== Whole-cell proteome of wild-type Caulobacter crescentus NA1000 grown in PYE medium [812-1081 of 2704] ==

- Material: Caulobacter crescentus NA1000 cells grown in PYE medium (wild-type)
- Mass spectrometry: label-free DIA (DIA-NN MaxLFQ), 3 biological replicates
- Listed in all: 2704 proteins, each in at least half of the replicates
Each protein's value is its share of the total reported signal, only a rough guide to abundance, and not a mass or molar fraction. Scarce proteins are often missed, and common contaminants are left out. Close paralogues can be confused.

rank,gene_name,protein,amount (ppm)
812,CCNA_02098,Molybdopterin-guanine dinucleotide biosynthesis protein A,170
813,CCNA_02703,5-hydroxyisourate hydrolase,170
814,panC,Pantothenate synthetase,170
815,CCNA_00262,2-dehydropantoate 2-reductase,170
816,CCNA_02637,PAS-family sensor histidine kinase,170
817,CCNA_01076,Beta/gamma crystallin family protein,170
818,CCNA_03207,DUF72 domain-containing protein,170
819,CCNA_01110,2-dehydro-3-deoxygluconokinase,170
820,CCNA_02304,DUF2125 domain-containing protein,170
821,gpsA,Glycerol-3-phosphate dehydrogenase,170
822,CCNA_01804,Glutathione peroxidase,170
823,CCNA_01089,DUF4139 domain-containing protein,170
824,CCNA_00929,Riboflavin biosynthesis protein RibD,170
825,podJ,Localization factor PodJL,170
826,CCNA_02402,Methyl-accepting chemotaxis protein,170
827,CCNA_00970,Long-chain-fatty-acid--CoA ligase,170
828,CCNA_00315,3-polyprenyl-4-hydroxybenzoate decarboxylase,170
829,pyrE,Orotate phosphoribosyltransferase,170
830,CCNA_00937,Acetyltransferase,170
831,stpA,Stalk cross-band protein StpA,170
832,CCNA_03300,"RND family efflux transporter, MFP subunit",170
833,CCNA_02854,Two-component response regulator,170
834,popZ,Pole-organizing protein popZ,170
835,CCNA_02450,Conserved hypothetical membrane protein,170
836,CCNA_02756,Competence/damage-inducible protein CinA,170
837,CCNA_03233,Acetyl ornithine aminotransferase,170
838,CCNA_00083,Phosphoglucomutase/phosphomannomutase,170
839,CCNA_02942,Nucleoside-diphosphate-sugar epimerase,170
840,CCNA_03347,N-acyl-L-amino acid amidohydrolase,170
841,hisB,Imidazoleglycerol-phosphate dehydratase,160
842,hisC,Histidinol-phosphate aminotransferase,160
843,CCNA_00388,Esterase lipase Family protein,160
844,CCNA_02349,Nucleoside phosphorylase,160
845,cenR,Two-component response regulator cenR,160
846,CCNA_01090,DUF4139 domain-containing protein,160
847,sufD,FeS assembly protein SufD,160
848,hfq,RNA-binding protein Hfq,160
849,CCNA_03249,TonB-dependent receptor,160
850,CCNA_02087,Deoxyguanosinetriphosphate triphosphohydrolase-like protein,160
851,fliN,Flagellar motor switch protein FliN,160
852,gmd,"GDP-mannose 4,6-dehydratase",160
853,CCNA_03866,LptE superfamily protein,160
854,CCNA_03693,Creatinine amidohydrolase family protein,160
855,CCNA_02569,Glutathione S-transferase,160
856,polA,DNA polymerase I,160
857,CCNA_01650,Superoxide dismutase,160
858,CCNA_02295,Uncharacterized protein,160
859,CCNA_01038,Glyoxalase family protein,160
860,gltB,Glutamate synthase (NADPH) large chain GltB,160
861,CCNA_03531,Carboxypeptidase S1,160
862,tolR,TolR protein,160
863,dnaJ,Chaperone protein DnaJ,160
864,bioA,Adenosylmethionine-8-amino-7-oxononanoate aminotransferase,160
865,CCNA_03407,Sodium export permease protein,160
866,hutI,Imidazolonepropionase,160
867,CCNA_01341,Periplasmic serine endoprotease DegP-like,160
868,CCNA_03184,Acyl-CoA dehydrogenase,160
869,ldtD,"L,D-transpeptidase LdtD",160
870,fljK,Flagellin,160
871,CCNA_00659,Type I site-specific deoxyribonuclease,160
872,rfaE,Bifunctional protein HldE,160
873,CCNA_03405,Ubiquinone biosynthesis protein COQ9,160
874,CCNA_02720,DUF2336 domain-containing protein,160
875,CCNA_03007,L-aspartate oxidase,160
876,ybgF,Cell division coordinator CpoB,160
877,cdzB,"Type I secretion protein CdzB, adaptor",150
878,CCNA_02353,Membrane-bound aldehyde dehydrogenase iron-sulfur protein,150
879,CCNA_03613,3-hydroxybutyryl-CoA dehydratase,150
880,CCNA_02972,2OG-Fe(II) oxygenase-related protein,150
881,CCNA_00390,ADP-heptose--LPS heptosyltransferase,150
882,flmF,FlmF,150
883,CCNA_02127,Oxacillin resistance-associated protein fmtC,150
884,CCNA_02152,Phosphoglycerate mutase,150
885,cpaB,Pilus assembly protein CpaB,150
886,CCNA_03284,Adenine deaminase,150
887,flbD,AAA-family response regulator flbD,150
888,CCNA_02171,Nucleoside permease nupC,150
889,lysA,Diaminopimelate decarboxylase,150
890,pcm,Protein-L-isoaspartate O-methyltransferase,150
891,acsA,Acetyl-coenzyme A synthetase,150
892,purN,Phosphoribosylglycinamide formyltransferase,150
893,lpxC,UDP-3-O-acyl-N-acetylglucosamine deacetylase,150
894,CCNA_00267,NAD(+) diphosphatase,150
895,thiC,Phosphomethylpyrimidine synthase,150
896,CCNA_03282,Pirin,150
897,iolE,Myo-inositol catabolism protein IolE,150
898,rsmI,Ribosomal RNA small subunit methyltransferase I,150
899,CCNA_02459,Methylmalonyl-CoA mutase alpha subunit,150
900,CCNA_03748,"dTDP-4-dehydrorhamnose 3,5-epimerase",150
901,CCNA_01529,FlaG superfamily protein,150
902,CCNA_02747,Lipoprotein,150
903,tatB,Sec-independent protein translocase protein TatB,150
904,purK,N5-carboxyaminoimidazole ribonucleotide synthase,150
905,CCNA_01444,Poly(3-hydroxyalkanoate) polymerase,150
906,iolD,Myo-inositol catabolism protein IolD,150
907,hisF,Imidazole glycerol phosphate synthase subunit HisF,150
908,CCNA_01445,Lipoprotein,150
909,CCNA_03541,"2,5-diketo-D-gluconic acid reductase",150
910,CCNA_02094,MviM-like NAD-dependent oxidoreductase,150
911,fcl,GDP-L-fucose synthase,150
912,fadJ,3-hydroxyacyl-CoA dehydrogenase,150
913,CCNA_01246,Methyltransferase,150
914,nadE,Glutamine-dependent NAD(+) synthetase,150
915,CCNA_03050,Protein tyrosine phosphatase,150
916,flbA,FlbA protein,150
917,CCNA_00249,SCO1/SenC family protein,150
918,glnD,Bifunctional uridylyltransferase/uridylyl-removing enzyme,150
919,CCNA_00088,HerA helicase-related ATPase,150
920,CCNA_03771,Beta-methylmalyl-CoA dehydratase,150
921,ftsK,DNA translocase FtsK,150
922,truB,tRNA pseudouridine synthase B,150
923,CCNA_03777,Tas protein,150
924,CCNA_02473,Cobalt-zinc-cadmium resistance protein czcA,150
925,CCNA_01382,Long-chain-fatty-acid--CoA ligase,150
926,CCNA_00552,Cupin superfamily protein,150
927,CCNA_01546,DEAD-box RNA helicase-like protein,150
928,CCNA_00858,TonB-dependent receptor,150
929,CCNA_02198,Trans-isoprenyl diphosphate synthase,150
930,murF,UDP-N-acetylmuramoyl-tripeptide--D-alanyl-D-alanine ligase,150
931,thiS,ThiaminS ubiquitin-like sulfur carrier protein ThiS,140
932,hisH,Imidazole glycerol phosphate synthase subunit HisH,140
933,cgtA,GTPase Obg/CgtA,140
934,purE,N5-carboxyaminoimidazole ribonucleotide mutase,140
935,CCNA_02206,DUF924 domain-containing protein,140
936,CCNA_01830,TonB-dependent receptor,140
937,CCNA_00230,Pseudouridine synthase,140
938,CCNA_00002,Nucleoside triphosphate pyrophosphatase,140
939,rlmN,Dual-specificity RNA methyltransferase RlmN,140
940,CCNA_01026,Uncharacterized protein,140
941,CCNA_01956,Outer membrane protein,140
942,CCNA_01733,Alanine racemase,140
943,glnC,Nitrogen regulatory protein P-II,140
944,CCNA_01069,Methyltransferase,140
945,CCNA_00168,Polysaccharide export protein,140
946,uvrA,UvrABC system protein A,140
947,CCNA_01353,Myo-inositol-hexaphosphate 3-phosphohydrolase,140
948,thyA,Thymidylate synthase,140
949,phoU,Phosphate-specific transport system accessory protein PhoU homolog,140
950,tsaD,tRNA N6-adenosine threonylcarbamoyltransferase,140
951,CCNA_03094,Citrate lyase beta subunit,140
952,CCNA_00073,HemY domain membrane protein,140
953,CCNA_00025,Major facilitator superfamily transporter,140
954,CCNA_03206,L-serine dehydratase,140
955,purC,Phosphoribosylaminoimidazole-succinocarboxamide synthase,140
956,CCNA_01274,Aldehyde dehydrogenase (NAD(+)),140
957,CCNA_00727,Ribosomal-protein-alanine acetyltransferase,140
958,CCNA_00526,BMFP membrane fusogenic protein,140
959,cysQ,"3'(2'),5'-bisphosphate nucleotidase CysQ",140
960,CCNA_03402,"NAD(P)H quinone oxidoreductase, PIG3 family",140
961,CCNA_02302,1-acyl-sn-glycerol-3-phosphate acyltransferase,140
962,cmk,Cytidylate kinase,140
963,CCNA_02072,ATP-dependent protease subunit,140
964,CCNA_01811,Competence/damage-inducible protein CinA,140
965,CCNA_00497,Putative rhamnosyl transferase,140
966,hslV,ATP-dependent protease subunit HslV,140
967,CCNA_03873,Uncharacterized protein,140
968,mraZ,Transcriptional regulator MraZ,140
969,CCNA_00565,Gamma-glutamyltranspeptidase,140
970,amgK,N-acetylmuramate/N-acetylglucosamine kinase AmgK,140
971,CCNA_00216,Hot dog superfamily protein,140
972,lolD,Lipoprotein-releasing system ATP-binding protein LolD,140
973,coaE,Dephospho-CoA kinase,140
974,CCNA_03695,Aldehyde dehydrogenase,140
975,CCNA_00615,TonB-dependent receptor,140
976,CCNA_02221,Methionine synthase,140
977,CCNA_03673,Uncharacterized protein,140
978,CCNA_03414,Rubrum transdehydrogenase NAD-binding,140
979,hemC,Porphobilinogen deaminase,140
980,uvrD,DNA helicase,140
981,CCNA_02590,Aldo-keto reductase family protein,140
982,CCNA_01934,HesB protein family,140
983,spmX,Lysozyme,140
984,CCNA_00742,HAD superfamily sugar phosphatase,140
985,CCNA_01261,Periplasmic multidrug efflux lipoprotein,140
986,CCNA_01857,AraC-family transcriptional regulator,140
987,purU,Formyltetrahydrofolate deformylase,140
988,coaBC,Coenzyme A biosynthesis bifunctional protein CoaBC,140
989,cheE,CheE protein,140
990,CCNA_03521,Pectin lyase-related protein,130
991,leuC,3-isopropylmalate dehydratase large subunit,130
992,CCNA_00443,Chemotaxis protein cheW,130
993,CCNA_01190,Phosphoesterase,130
994,CCNA_02095,NAD/NADH-dependent eicosanoid dehydrogenase,130
995,sdpA,Soluble lytic murein transglycosylase SdpA,130
996,proA,Gamma-glutamyl phosphate reductase,130
997,CCNA_02832,Microsomal dipeptidase,130
998,CCNA_02434,DUF2948 domain-containing protein,130
999,fzlC,FtsZ-localized protein C,130
1000,CCNA_01351,Two-component response regulator protein,130
1001,CCNA_03332,Dihydropteroate synthase,130
1002,tgt,Queuine tRNA-ribosyltransferase,130
1003,CCNA_02701,Xanthine dehydrogenase large subunit,130
1004,CCNA_03687,Carbonic anhydrase,130
1005,CCNA_01860,Iron-regulated membrane protein,130
1006,aroQ,3-dehydroquinate dehydratase,130
1007,CCNA_03148,DUF885 domain-containing protein,130
1008,CCNA_02210,Dihydrofolate reductase,130
1009,gltD,Glutamate synthase (NADPH) small chain GltD,130
1010,ptsP,Phosphoenolpyruvate--protein phosphotransferase,130
1011,CCNA_01164,O-linked N-acetylglucosamine transferase,130
1012,CCNA_02587,Histidine kinase,130
1013,dapE,Succinyl-diaminopimelate desuccinylase,130
1014,pdxJ,Pyridoxine 5'-phosphate synthase,130
1015,CCNA_00109,Thioredoxin,130
1016,CCNA_00469,GT1-family glycosyltransferase,130
1017,CCNA_02696,AtzE family amidohydrolase,130
1018,queC,7-cyano-7-deazaguanine synthase,130
1019,CCNA_01765,"Peptidase inhibitor, I78 family",130
1020,CCNA_01691,tRNA/rRNA methyltransferase,130
1021,CCNA_03509,Zinc protease,130
1022,CCNA_03031,NlpC/P60 family protein,130
1023,CCNA_00240,"PTS system, IIA component",130
1024,CCNA_00145,dITP/XTP pyrophosphatase,130
1025,coaD,Phosphopantetheine adenylyltransferase,130
1026,hutA,TonB-dependent outer membrane channel HutA,130
1027,CCNA_00769,TetR family transcriptional regulator,130
1028,CCNA_00889,Lumazine-binding domain protein,130
1029,CCNA_02413,Acyl-CoA dehydrogenase,130
1030,CCNA_01481,Cyclase homology domain protein,130
1031,sufE,Cysteine desulfurase subunit SufE,130
1032,bioF,Putative 8-amino-7-oxononanoate synthase,130
1033,CCNA_01543,Chaperone protein dnaK,130
1034,CCNA_03265,CBS pair-family sensor histidine kinase/receiver domain protein,130
1035,cydA,"Cytochrome bd-type quinol oxidase, subunit 1 cydA",130
1036,perB,UDP-perosamine 4-acetyl transferase PerB,130
1037,tpiA,Triosephosphate isomerase,130
1038,CCNA_01103,ADP-heptose--LPS heptosyltransferase,130
1039,CCNA_01914,16S rRNA m(2)G 1207 methyltransferase RsmC,130
1040,hfaB,Holdfast attachment protein hfaB,130
1041,CCNA_03316,"UDP-N-acetylglucosamine 4,6-dehydratase/UDP-D-quinovosamine 4-dehydrogenase",130
1042,CCNA_00895,Uncharacterized protein,120
1043,CCNA_00218,DUF1353 domain-containing protein,120
1044,CCNA_02341,Small heat shock protein,120
1045,hisD,Histidinol dehydrogenase,120
1046,murU,N-acetylmuramate alpha-1-phosphate uridylyltransferase MurU,120
1047,CCNA_00167,Metallophosphatase family protein,120
1048,CCNA_03680,Aminopeptidase N,120
1049,CCNA_00500,Hydroxymethylglutaryl-CoA lyase,120
1050,CCNA_03715,OstA-like protein,120
1051,CCNA_01241,"Zn-dependent hydrolase, glyoxalase II family",120
1052,stpX,Stalk-specific protein X,120
1053,CCNA_02056,ATP12 family chaperone protein,120
1054,dksA,RNA polymerase-binding transcription factor DksA,120
1055,CCNA_00511,Carboxymethylenebutenolidase,120
1056,mltG,Endolytic murein transglycosylase,120
1057,CCNA_01818,Probable branched-chain-amino-acid aminotransferase,120
1058,ispH,4-hydroxy-3-methylbut-2-enyl diphosphate reductase,120
1059,mnmG,tRNA uridine 5-carboxymethylaminomethyl modification enzyme MnmG,120
1060,CCNA_00357,Secretory tripeptidyl aminopeptidase,120
1061,CCNA_01531,Acetyltransferase,120
1062,CCNA_01105,Alpha/beta hydrolase family protein,120
1063,CCNA_03496,UPF0246 protein CCNA_03496,120
1064,CCNA_01413,Phosphoglycerate mutase family protein,120
1065,rnr,Ribonuclease R,120
1066,CCNA_02743,TonB dependent receptor,120
1067,CCNA_03120,Chemotaxis protein cheW,120
1068,nagA,N-acetyl-glucosamine/N-acetyl-chitin oligosaccharide outer membrane transporter nagA,120
1069,CCNA_02406,Membrane lipoprotein,120
1070,CCNA_01121,MA superfamily peptidase,120
1071,CCNA_00288,"ABC-type sulfate transport system, periplasmic component",120
1072,ispDF,Bifunctional enzyme IspD/IspF,120
1073,CCNA_03168,Lipoprotein,120
1074,CCNA_02521,Putative pre-16S rRNA nuclease,120
1075,aroE,Shikimate dehydrogenase (NADP(+)),120
1076,CCNA_02728,UrcA family protein,120
1077,CCNA_03216,Uncharacterized protein,120
1078,CCNA_00282,Conserved cell surface protein,120
1079,CCNA_01656,Endonuclease/exonuclease/phosphatase family protein,120
1080,CCNA_02588,Aminopeptidase,120
1081,CCNA_02449,DUF2491 domain-containing protein,120